**Cops7a – COP9 signalosome subunit 7A, Rattus norvegicus [A0A8I5ZU93]**

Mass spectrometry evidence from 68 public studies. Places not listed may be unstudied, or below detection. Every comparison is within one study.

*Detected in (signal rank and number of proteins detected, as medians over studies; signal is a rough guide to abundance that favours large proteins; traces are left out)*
• spermatids — rank 540 of 4200 (1 study)
• spermatocytes — rank 750 of 4300 (1 study)
• kidney — rank 1100 of 7300 (3 studies, 970 to 2000)
• primitive heart tube — rank 1100 of 7100 (1 study)
• heart primordium — rank 1100 of 7200 (1 study)
• kidney tubules — rank 1200 of 5900 (1 study)
• cerebellar white matter — rank 1100 of 4900 (1 study)
• cultured neuronal cells — rank 1300 of 6300 (1 study)
• spinal cord — rank 1400 of 6700 (2 studies, 370 to 2300)
• trigeminal ganglion — rank 1200 of 4800 (1 study)
• right ventricle — rank 1300 of 5300 (1 study)
• skeletal muscle — rank 1100 of 3400 (1 study)
• ovary — rank 900 of 2400 (1 study)
• right atrium — rank 1400 of 5700 (1 study)
• left ventricle — rank 1400 of 5400 (1 study)
• cerebral cortex — rank 1200 of 3900 (1 study)
• left atrium — rank 1400 of 5600 (1 study)
• PC12 cells — rank 1300 of 3700 (2 studies, 1100 to 1400)
• cerebellum molecular layer — rank 1500 of 5100 (1 study)
• testis — rank 1400 of 4400 (2 studies, 1300 to 1600)
• lung — rank 1900 of 7600 (2 studies, 1600 to 2200)
• Sertoli cells — rank 1500 of 4400 (1 study)
• primary hepatocytes — rank 1100 of 2200 (1 study)
• RCS cells — rank 1300 of 3400 (1 study)
• cardiomyocytes — rank 1500 of 4000 (3 studies, 1400 to 1700)
• INS-1E cells — rank 1900 of 6300 (2 studies, 1500 to 2200)
• R28 cells — rank 1600 of 4200 (1 study)
• hippocampus — rank 1600 of 4400 (8 studies, middle half 1500 to 1800)
• NR8383 cells — rank 1900 of 6000 (1 study)
• glomerulus — rank 2000 of 6200 (1 study)
• cardiac fibroblasts — rank 1300 of 2800 (1 study)
• medial amygdala — rank 1700 of 4500 (1 study)
• liver — rank 1700 of 4300 (4 studies, 1200 to 2400)
• heart left ventricle — rank 1500 of 3300 (3 studies, 1100 to 1500)
• heart — rank 1700 of 4400 (7 studies, 430 to 2200)
• nucleus accumbens — rank 2000 of 5900 (2 studies, 1900 to 2200)
• neurointermediate lobe of pituitary — rank 2400 of 7400 (2 studies, 2100 to 2700)
• bone marrow mesenchymal stromal cells — rank 2400 of 7300 (1 study)
• brain — rank 1700 of 3300 (5 studies, 1400 to 2500)
• frontal cortex — rank 2300 of 5800 (2 studies, 2000 to 2600)
• neocortex — rank 1800 of 3300 (1 study)
• cardiomyocyte-neuron co-culture — rank 1600 of 2500 (1 study)
• medial prefrontal cortex — rank 2200 of 4500 (1 study)
• thymus — rank 2100 of 3800 (1 study)
• INS-1 cells — rank 2500 of 5000 (1 study)
• oligodendrocyte precursor cells — rank 2200 of 3400 (1 study)
• astrocytes — rank 2300 of 3700 (1 study)
• atrial cardiomyocytes — rank 2600 of 4400 (1 study)
• prostate — rank 2600 of 3900 (1 study)
• submandibular gland — rank 2900 of 4700 (1 study)
• cortical neurons — rank 3000 of 4700 (1 study)

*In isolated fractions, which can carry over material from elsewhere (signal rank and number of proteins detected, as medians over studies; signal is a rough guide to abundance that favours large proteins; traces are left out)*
• INS-1E cells, cytoplasm — rank 1100 of 6800 (1 study)

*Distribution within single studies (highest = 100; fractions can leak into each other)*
• skeletal muscle 100, testis 90, kidney 52, lung 40
• fractions of INS-1E cells: cytoplasm 100, whole 32, membranes 8, nucleus 2

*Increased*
• 7-day myotubes vs undifferentiated myoblasts, in membrane-enriched fraction of rat L6 myoblast cell line differentiated into myotubes: 1.6-fold (n=3)

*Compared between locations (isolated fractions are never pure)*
• cytoplasm vs total lysate, in Rattus norvegicus INS-1E cells: 2.2-fold higher (n=3)
• membrane fraction vs total lysate, in Rattus norvegicus INS-1E cells: 4.6-fold lower (n=3)
• nucleus vs total lysate, in Rattus norvegicus INS-1E cells: 13-fold lower (n=3)
• tubules vs glomeruli, after ex vivo perifusion, in Rattus norvegicus: 2.8-fold higher (n=3)
• leg muscle vs kidney, in Rattus norvegicus: 2.1-fold higher (n=4)
• testis vs kidney, in Rattus norvegicus: 1.8-fold higher (n=4)